# Tcf3, Transcription factor E2-alpha, Mus musculus

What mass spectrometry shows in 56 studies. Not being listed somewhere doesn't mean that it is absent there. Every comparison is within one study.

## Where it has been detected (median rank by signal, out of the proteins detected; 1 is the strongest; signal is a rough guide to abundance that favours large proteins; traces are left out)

bone marrow pro/pre-B cells — rank 1000 of 4200 (1 study)
mini-oocytes — rank 1400 of 6000 (1 study)
forearm bone — rank 1700 of 6400 (1 study)
femur — rank 1900 of 6200 (1 study)
pelvis — rank 2000 of 6100 (1 study)
MIN6 cells — rank 2700 of 8300 (1 study)
blood progenitor cells — rank 2800 of 8300 (1 study)
preCFU-E bone marrow progenitors — rank 2100 of 4400 (1 study)
NIH-3T3 cells — rank 3100 of 6200 (2 studies, 2300 to 3900)
preMegE bone marrow progenitors — rank 2500 of 4200 (1 study)
posterior presomitic mesoderm — rank 3400 of 7400 (1 study)
pancreatic epithelial cells — rank 2900 of 5400 (1 study)
anterior presomitic mesoderm — rank 3500 of 7500 (1 study)
B cells — rank 3500 of 7500 (1 study)
somites — rank 3600 of 7500 (1 study)
spleen — rank 3800 of 8100 (4 studies, 2500 to 4200)
fetal liver HSPCs — rank 2600 of 3800 (1 study)
embryonic stem cells — rank 3300 of 6100 (9 studies, middle half 2900 to 4400)
embryo head — rank 3700 of 7400 (1 study)
ML-1 cells — rank 3800 of 7100 (1 study)
head — rank 3600 of 5800 (1 study)
spermatogonia — rank 3800 of 5900 (2 studies, 3100 to 4400)
muscle stem cells — rank 4100 of 6900 (1 study)
Th2 cells — rank 4300 of 7200 (1 study)
neuroblastoma tumor — rank 4600 of 8200 (2 studies, 3300 to 5800)
pluripotent stem cells — rank 4300 of 7000 (1 study)
Ba/F3 cells — rank 3900 of 5700 (1 study)
embryonic fibroblasts — rank 4400 of 6900 (7 studies, 3000 to 5500)
CD4+ T cells — rank 4600 of 7100 (1 study)
CD8+ T cells — rank 5400 of 7900 (1 study)

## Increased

activated vs naive, in primary B cells from mouse lymph nodes: 2.8-fold (n=3)
LPS and IL-4 (24 h) vs naive, in CD19+ B cells sorted from lymph nodes of adult C57BL/6 mice: 1.8-fold (n=3)
anti-CD40 (40 h) vs naive, in B cells purified from lymph nodes of adult C57BL/6 mice: 1.9-fold (n=3)
anti-CD40 + IL-4 (40 h) vs naive, in B cells purified from lymph nodes of adult C57BL/6 mice: 3.3-fold (n=3)
anti-IgM (40 h) vs naive, in B cells purified from lymph nodes of adult C57BL/6 mice: 2.8-fold (n=3)
anti-IgM + anti-CD40 (40 h) vs naive, in B cells purified from lymph nodes of adult C57BL/6 mice: 2.3-fold (n=3); this study has 2 more such comparisons
late G1 (high phospho-Rb) vs G0/early G1 (low phospho-Rb), in activated OT-1 CD8 T cells expanded in culture from mouse lymph nodes, fixed and sorted by cell cycle phase: 1.7-fold (n=3)
CD3/CD28 stimulation for 48 h vs not stimulated, Foxk1 knockout, in CD8+ T cells from wild-type mice: 3.4-fold (n=4)
CYLD-deficient vs wild-type, day 4 of reprogramming, in mouse embryonic fibroblasts and early iPSC colonies during reprogramming with Yamanaka factors: 2.2-fold (n=3)
24 h of epiblast-like cell induction vs untreated, in mouse embryonic stem cells (E14TG2a) differentiated towards epiblast-like cells: 1.7-fold (n=4)
120 h vs 0 h, in mouse embryonic stem cell-derived gastruloids: quantified only in 120 h (n=3)
Kras G12D induction (doxycycline 24 h) vs uninduced, in organic phase (non-RNA-bound) protein fraction (OOPS) of mouse iKras pancreatic ductal adenocarcinoma cells: 1.5-fold (n=8)
postnatal day 15 vs day 10, in oocytes isolated from mouse ovaries: 12-fold (n=6)

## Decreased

Eif4a1 knockout vs wild type, in splenic B cells from Cd23-cre mice activated for 24 h on CD40L-expressing feeder cells with IL-4: 2.8-fold (n=3)
leukemia with heterozygous mutant IL7R vs control pro/pre-B cells, in sorted CD45-intermediate B220-intermediate IgM-negative pro- and pre-B cell precursors from bone marrow of mice: 2.1-fold (n=3)
leukemia with homozygous mutant IL7R vs control pro/pre-B cells, in sorted CD45-intermediate B220-intermediate IgM-negative pro- and pre-B cell precursors from bone marrow of mice: 2.1-fold (n=3)
FOXK1 overexpression vs empty vector, both activated with CD3/CD28 for 48 h, in primary CD4+ T cells from mice transduced with a Foxk1 vector vs primary CD4+ T cells from mice transduced with an empty vector: 2.3-fold (n=4)
CD3/CD28 activation for 48 h vs non-stimulated, empty vector, in primary CD4+ T cells from mice transduced with an empty vector: 1.6-fold (n=4)
day 3 vs day 0 of reprogramming, wild-type, in mouse embryonic fibroblasts and early iPSC colonies during reprogramming with Yamanaka factors: 2.1-fold (n=3)
Ctu1 knockout vs control, both with 50 nM rapamycin, in mouse EPP2 pancreatic cancer cells with doxycycline-induced Cas9: 1.7-fold (n=5)
50 nM rapamycin (40 h) vs DMSO in Ctu1 knockout cells, in mouse EPP2 pancreatic cancer cells with doxycycline-induced Cas9: 1.9-fold (n=5)
LPS (12 h) vs untreated, in immortalised bone marrow-derived macrophages (iBMDM) from mice, control sgRNA: 1.5-fold (n=4)
zygotene vs leptotene spermatocytes, in sorted male germ cells from mouse testis: 8.8-fold (n=3)
4 weeks vs 1 week of age, in spleen of C57BL/6J mice: 1.6-fold (n=10)
8 weeks vs 4 weeks of age, in spleen of C57BL/6J mice: 1.6-fold (n=10)
fluvastatin pre-treatment vs none, both LPS + IL-4 in cholesterol-free medium, in splenic B cells from adult C57BL/6J mice: 2.6-fold (n=4)

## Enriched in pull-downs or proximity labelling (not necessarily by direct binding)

wild-type Emu enhancer bait vs Emu enhancer with reversed CORE sequence bait, in DNA pull-downs from nuclear extracts of mouse 38B9 pre-B lymphoma cells: 6.4-fold (n=6)
biotin-labelled p300 proximity pull-down vs no-biotin control, in streptavidin pull-downs from mouse gastruloids expressing a p300 proximity-labelling fusion: quantified only in Plus biotin (n=3)

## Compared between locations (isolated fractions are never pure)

nucleus vs cytosol, in mouse neural stem cells: 1.5-fold higher (n=4)
preCFU-E vs preMegE, both wild type, in Mus musculus: 1.5-fold higher (n=3)

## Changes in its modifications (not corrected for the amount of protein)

S135 phosphorylation (P15806): JAK2 V617F vs wild-type JAK2, both untreated, in mouse Ba/F3 pro-B cells expressing JAK2: quantified only in V617F untreated (n=4)
S140 phosphorylation (P15806): JAK2 V617F vs wild-type JAK2, both untreated, in mouse Ba/F3 pro-B cells expressing JAK2: 19-fold higher (n=4)
S140 phosphorylation (P15806): ruxolitinib and EPO vs EPO alone, wild-type JAK2, in mouse Ba/F3 pro-B cells expressing JAK2: 8.6-fold higher (n=4)
S377 phosphorylation (P15806): 1-NM-PP1 vs DMSO pretreatment, both with 4OHT induction, in Erk1-knockout, Erk2-null mouse embryonic stem cells expressing analogue-sensitive Erk2 Q103A and inducible cRAF-ErT2: 2.1-fold lower (n=3)
S377 phosphorylation (P15806): Fgfr2 lacking exon 18 vs full-length Fgfr2, in mouse NMuMG mammary epithelial cells stably expressing the indicated construct: 1.6-fold higher (n=4)
S377 phosphorylation (P15806): Fgfr2 lacking exon 18 fused to Bicc1 vs full-length Fgfr2 fused to Bicc1, in mouse NMuMG mammary epithelial cells stably expressing the indicated construct: 1.8-fold higher (n=3)
S507 phosphorylation (P15806): JAK2 V617F vs wild-type JAK2, both untreated, in mouse Ba/F3 pro-B cells expressing JAK2: 1.9-fold higher (n=4)